Title: Signaling mucin MSB2 (MSB2), Saccharomyces cerevisiae

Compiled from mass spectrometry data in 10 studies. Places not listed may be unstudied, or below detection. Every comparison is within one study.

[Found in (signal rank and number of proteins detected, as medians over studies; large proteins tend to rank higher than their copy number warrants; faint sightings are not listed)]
- colonies | #1200 of 2500 (1 study)
- cultured cells | #2800 of 4500 (3 studies, 1700 to 2900)

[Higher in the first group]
- desiccated and rehydrated soluble fraction vs total lysate [clarified lysate of Saccharomyces cerevisiae BY4742 cells from log-phase culture]: 1.5× (n=3)

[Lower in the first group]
- psr1 psr2 double deletion vs wild type [Saccharomyces cerevisiae P1 strain colonies grown 4 days on GMA medium]: quantified only in P1 control (n=3)
- ups1Δ vs wild type [Saccharomyces cerevisiae cells grown in synthetic complete glucose medium]: 4× (n=4)
- Zeocin vs untreated, in wild-type cells [chromatin fraction of alpha-factor G1-arrested Saccharomyces cerevisiae cells]: 2× (n=3)

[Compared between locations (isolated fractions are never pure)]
- Elo3-isolated ER membranes vs whole cell lysate [Saccharomyces cerevisiae cells expressing Elo3 bait grown in SCD complete medium]: 22× higher (n=3)
- Rtn1-isolated ER membranes vs whole cell lysate [Saccharomyces cerevisiae cells expressing Rtn1 bait grown in SCD complete medium]: 20× higher (n=3)

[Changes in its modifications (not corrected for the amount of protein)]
- S1286 phosphorylation (P32334): nitrogen starvation vs exponential growth, wild type [Saccharomyces cerevisiae wild-type cells grown in synthetic dextrose complete medium]: 3× lower (n=6)
- S1287 phosphorylation (P32334): nitrogen starvation vs exponential growth, wild type [Saccharomyces cerevisiae wild-type cells grown in synthetic dextrose complete medium]: 1.7× lower (n=6)
- S1287 phosphorylation (P32334): starvation vs exponential growth [Saccharomyces cerevisiae BY4741 cells]: quantified only in Exponential (n=2)
- S1300 phosphorylation (P32334): heat shock vs exponential growth, both untreated [Saccharomyces cerevisiae cells grown in SD medium]: quantified only in exponential untreated (n=3)
- S1300 phosphorylation (P32334): nitrogen starvation vs exponential growth, wild type [Saccharomyces cerevisiae wild-type cells grown in synthetic dextrose complete medium]: 1.6× lower (n=6)